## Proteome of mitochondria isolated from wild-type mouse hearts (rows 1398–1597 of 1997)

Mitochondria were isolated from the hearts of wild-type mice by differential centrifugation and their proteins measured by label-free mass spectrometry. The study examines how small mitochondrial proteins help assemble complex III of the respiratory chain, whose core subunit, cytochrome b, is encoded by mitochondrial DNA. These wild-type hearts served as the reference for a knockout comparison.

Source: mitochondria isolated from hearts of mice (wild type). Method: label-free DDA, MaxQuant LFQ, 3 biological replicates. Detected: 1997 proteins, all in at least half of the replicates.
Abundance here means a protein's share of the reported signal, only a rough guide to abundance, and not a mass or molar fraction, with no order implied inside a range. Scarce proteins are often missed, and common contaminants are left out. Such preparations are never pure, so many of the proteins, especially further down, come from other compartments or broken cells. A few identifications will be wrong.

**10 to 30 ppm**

| gene name | accession | usual location |
| --- | --- | --- |
| Abcb4 | P21440 | cell membrane and apical cell membrane |
| Abce1 | P61222 | cytoplasm and mitochondrion |
| Acp6 | Q8BP40 | mitochondrion |
| Actr1a | P61164 | cytoplasm and cytoskeleton |
| Adprhl1 | Q8BGK2 | cytoplasm and myofibril |
| Afdn | Q9QZQ1 | cell junction and adherens junction |
| Ampd3 | O08739 |  |
| Ap1b1 | O35643 | cytoplasmic vesicle and clathrin-coated vesicle membrane |
| Ap2a1 | P17426 | cell membrane and membrane |
| Apmap | Q9D7N9 | membrane |
| Arcn1 | Q5XJY5 | cytoplasm and Golgi |
| Arf5 | P84084 | Golgi and cytoplasm |
| Arpc1a | Q9R0Q6 | cytoplasm and cytoskeleton |
| Atp2b1 | G5E829 | cell membrane and basolateral cell membrane |
| Atp6v1a | P50516 | cytoplasm and cytosol |
| Atp6v1c1 | Q9Z1G3 | cytoplasmic vesicle and secretory vesicle |
| Capn1 | O35350 | cytoplasm and cell membrane |
| Cars2 | Q8BYM8 | mitochondrion |
| Cds2 | Q99L43 | endoplasmic reticulum |
| Clca3a1 | Q9QX15 | cell membrane |
| Clic4 | Q9QYB1 | cytoplasm and cytoskeleton |
| Clip1 | Q922J3 | cytoplasm and cytoskeleton |
| Cmpk1 | Q9DBP5 | nucleus and cytoplasm |
| Copb1 | Q9JIF7 | cytoplasm and Golgi |
| Csnk1a1 | Q8BK63 | cytoplasm and cytoskeleton |
| Cst3 | P21460 | secreted |
| Ctse | P70269 | endosome |
| Cul3 | Q9JLV5 | nucleus and Golgi |
| Dnaja1 | P63037 | membrane and cytoplasm |
| Dnajb1 | Q9QYJ3 | cytoplasm and nucleus |
| Dnajc8 | Q6NZB0 | nucleus |
| Dst | Q91ZU6 | cytoplasm and cytoskeleton |
| Ehhadh | Q9DBM2 | peroxisome |
| Elavl1 | P70372 | cytoplasm and nucleus |
| Emc1 | Q8C7X2 | endoplasmic reticulum |
| Emc7 | Q9EP72 | endoplasmic reticulum |
| Entpd2 | O55026 | cell membrane |
| Ergic1 | Q9DC16 | endoplasmic reticulum and Golgi |
| Etf1 | Q8BWY3 | cytoplasm |
| Fam177a1 | Q8BR63 |  |
| Fdxr | Q61578 | mitochondrion |
| Galnt2 | Q6PB93 | Golgi and secreted |
| Glrx3 | Q9CQM9 | cytoplasm and cytosol |
| Hars2 | Q99KK9 | mitochondrion |
| Hsd17b11 | Q9EQ06 | endoplasmic reticulum and lipid droplet |
| Htatip2 | Q9Z2G9 | cytoplasm |
| Iba57 | Q8CAK1 | mitochondrion |
| Ide | Q9JHR7 | cytoplasm and cytosol |
| Inf2 | Q0GNC1 | cytoplasm and perinuclear region |
| Itga1 | Q3V3R4 | membrane |
| Itm2b | O89051 | Golgi and cell membrane |
| Kif2a | P28740 | cytoplasm and cytoskeleton |
| Lactb | Q9EP89 | mitochondrion |
| Lama4 | P97927 | secreted and extracellular space |
| Lama5 | Q61001 | secreted and extracellular space |
| Lars1 | Q8BMJ2 | cytoplasm |
| Lasp1 | Q61792 | cytoplasm and cell cortex |
| Lipe | P54310 | cell membrane and membrane |
| Lpcat3 | Q91V01 | endoplasmic reticulum |
| Lyz2/Lyz1 | P08905 | secreted |
| M6pr | P24668 | lysosome |
| Mapk1 | P63085 | cytoplasm and cytoskeleton |
| Mars2 | Q499X9 | mitochondrion |
| Mcam | Q8R2Y2 | membrane |
| Me2 | Q99KE1 | mitochondrion |
| Mrpl17 | Q9D8P4 | mitochondrion |
| Mrpl33 | Q9CQP0 | mitochondrion |
| Mrpl58 | Q8R035 | mitochondrion |
| Mrps18a | Q99N85 | mitochondrion |
| Mrps27 | Q8BK72 | cytoplasm and mitochondrion |
| Mrps34 | Q9JIK9 | mitochondrion |
| Myo6 | Q64331 | Golgi and nucleus |
| Myzap | Q3UIJ9 | cytoplasm and cytoskeleton |
| Ncstn | P57716 | membrane and cytoplasmic vesicle membrane |
| Nubpl | Q9CWD8 | mitochondrion |
| Nudt8 | Q9CR24 | mitochondrion |
| Pcyox1 | Q9CQF9 | lysosome |
| Pgd | Q9DCD0 | cytoplasm |
| Phyh | O35386 | peroxisome |
| Piezo1 | E2JF22 | endoplasmic reticulum and cell membrane |
| Ppa1 | Q9D819 | cytoplasm |
| Prkca | P20444 | cytoplasm and cell membrane |
| Prpf8 | Q99PV0 | nucleus |
| Prxl2b | Q9DB60 | cytoplasm and cytosol |
| Psmd1 | Q3TXS7 |  |
| Ptpn1 | P35821 | endoplasmic reticulum |
| Ptpn11 | P35235 | cytoplasm |
| Ptprc | P06800 | cell membrane and membrane raft |
| Ptprz1 | B9EKR1 | cell membrane and secreted |
| Q9CX63 | Q9CX63 | secreted |
| Rab27a | Q9ERI2 | membrane and melanosome |
| Rab9a | Q9R0M6 | cell membrane and endoplasmic reticulum |
| Rmdn3 | Q3UJU9 | mitochondrion and cytoplasm |
| Rnh1 | Q91VI7 | cytoplasm and nucleus |
| Rps24 | P62849 | cytoplasm and nucleus |
| Ruvbl1 | P60122 | nucleus and nucleoplasm |
| Selp | Q01102 | cell membrane |
| Serhl | Q9EPB5 | cytoplasm and perinuclear region |
| Serping1 | P97290 | secreted |
| Sf3a1 | Q8K4Z5 | nucleus |
| Slc25a10 | Q9QZD8 | mitochondrion |
| Slc25a15 | Q9WVD5 | mitochondrion |
| Snu13 | Q9D0T1 | nucleus and nucleolus |
| Sord | Q64442 | mitochondrion and cell projection |
| Spcs2 | Q9CYN2 | endoplasmic reticulum |
| Spcs3 | Q6ZWQ7 | endoplasmic reticulum |
| Stx4 | P70452 | cell membrane and cell projection |
| Sun2 | Q8BJS4 | nucleus and endosome membrane |
| Tcea1 | P10711 | nucleus |
| Tgfb1 | P04202 | secreted and extracellular space |
| Timm8b | P62077 | mitochondrion |
| Tmem40 | Q4FJU9 | membrane |
| Tppp | Q7TQD2 | Golgi and cytoplasm |
| Tuba8 | Q9JJZ2 | cytoplasm and cytoskeleton |
| Txlnb | Q8VBT1 |  |
| U2af2 | P26369 | nucleus |
| Uqcc5 | Q8C1Q6 | mitochondrion |
| Vtn | P29788 | secreted and extracellular space |
| Xdh | Q00519 | cytoplasm and peroxisome |
| Ybx1 | P62960 | cytoplasm and nucleus |

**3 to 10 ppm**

| gene | accession | usual location |
| --- | --- | --- |
| Abhd11 | Q8K4F5 | mitochondrion |
| Acsl6 | Q91WC3 | mitochondrion and peroxisome |
| Acyp2 | P56375 |  |
| Adck5 | Q80V03 | membrane |
| Akap12 | Q9WTQ5 | cytoplasm and cytoskeleton |
| Ano6 | Q6P9J9 | cell membrane |
| Anxa4 | P97429 | zymogen granule membrane |
| Atp13a1 | Q9EPE9 | endoplasmic reticulum |
| Atp6v0a1 | Q9Z1G4 | cytoplasmic vesicle and clathrin-coated vesicle membrane |
| Bnip1 | Q6QD59 | endoplasmic reticulum and mitochondrion |
| C4b | P01029 | secreted and cell surface |
| Cacnb2/Cacnb4/Cacnb3 | Q8CC27 | cell membrane and sarcolemma |
| Cavin3 | Q91VJ2 | cytoplasm and cytosol |
| Cd55/Cd55b | Q61475 | cell membrane |
| Cers2 | Q924Z4 | endoplasmic reticulum |
| Cgnl1 | Q6AW69 | cell junction and tight junction |
| Cmya5 | Q70KF4 | nucleus and cytoplasm |
| Cndp2 | Q9D1A2 | cytoplasm |
| Coq4 | Q8BGB8 | mitochondrion |
| Dctn1 | O08788 | cytoplasm and cytoskeleton |
| Diaph1 | O08808 | cell membrane and cell projection |
| Dnpep | Q9Z2W0 | cytoplasm |
| Dynlrb1 | P62627 | cytoplasm and cytoskeleton |
| Echdc1 | Q9D9V3 | cytoplasm and cytosol |
| Efr3a | Q8BG67 | cell membrane and cytoplasm |
| Ehd3 | Q9QXY6 | recycling endosome membrane and cell membrane |
| Eif3d | O70194 | cytoplasm |
| Eif3j1/Eif3j2 | Q3UGC7 | cytoplasm |
| Eif4e | P63073 | cytoplasm and p-body |
| Eps15l1 | Q60902 | cell membrane and nucleus |
| Fbl | P35550 | nucleus and nucleolus |
| Gda | Q9R111 |  |
| Gpm6a | P35802 | cell membrane and cell projection |
| Gtf2i | Q9ESZ8 | cytoplasm and nucleus |
| Hbb-y | P02104 |  |
| Hmgn5 | Q9JL35 | nucleus |
| Hrg | Q9ESB3 | secreted |
| Hsdl1 | Q8BTX9 | mitochondrion |
| Igf2r | Q07113 | Golgi and endosome membrane |
| Itgav | P43406 | cell membrane and cell junction |
| Itih4 | A6X935 | secreted |
| Lamtor1 | Q9CQ22 | lysosome and late endosome membrane |
| Ldhd | Q7TNG8 | mitochondrion |
| Lrrfip2 | Q91WK0 |  |
| Lum | P51885 | secreted and extracellular space |
| Mboat7 | Q8CHK3 | endoplasmic reticulum |
| Metap2 | O08663 | cytoplasm |
| Mrpl28 | Q9D1B9 | mitochondrion |
| Myof | Q69ZN7 | cell membrane and nucleus |
| Nit1 | Q8VDK1 | mitochondrion and cytoplasm |
| Nsfl1c | Q9CZ44 | nucleus and Golgi |
| Numa1 | E9Q7G0 | nucleus and nucleoplasm |
| Pdap1 | Q3UHX2 |  |
| Pdk4 | O70571 | mitochondrion |
| Pitpna | P53810 | cytoplasm and nucleus |
| Plscr1 | Q9JJ00 | cell membrane and nucleus |
| Plvap | Q91VC4 | cell membrane and membrane |
| Ppp1r12a | Q9DBR7 | cytoplasm and cytoskeleton |
| Psmb6 | Q60692 | cytoplasm and nucleus |
| Psmc4 | P54775 | cytoplasm and nucleus |
| Ptcd2 | Q8R3K3 | mitochondrion |
| Pura | P42669 | nucleus |
| Rab3a | P63011 | cytoplasm and cytosol |
| Rbm25 | B2RY56 | nucleus and cytoplasm |
| Rbmxl1 | Q91VM5 | nucleus |
| S100a9 | P31725 | secreted and cytoplasm |
| Sdhaf2 | Q8C6I2 | mitochondrion |
| Slc25a40 | Q8BGP6 | mitochondrion |
| Spcs1 | Q9D958 | endoplasmic reticulum |
| Sri | Q6P069 | cytoplasm and sarcoplasmic reticulum membrane |
| Tm9sf3 | Q9ET30 | membrane |
| Tmem205 | Q91XE8 | membrane |
| Trdn | E9Q9K5 | sarcoplasmic reticulum membrane |
| Ubap2l | Q80X50 | nucleus and chromosome |
| Ube2o | Q6ZPJ3 | cytoplasm and nucleus |
| Ufsp2 | Q99K23 | endoplasmic reticulum and cytoplasm |
| Upk3b | Q80YF6 | cell membrane |
| Vldlr | P98156 | membrane and clathrin-coated pit |
| Xpnpep1 | Q6P1B1 | cytoplasm and cytosol |
| Xpnpep3 | B7ZMP1 | mitochondrion and cytoplasm |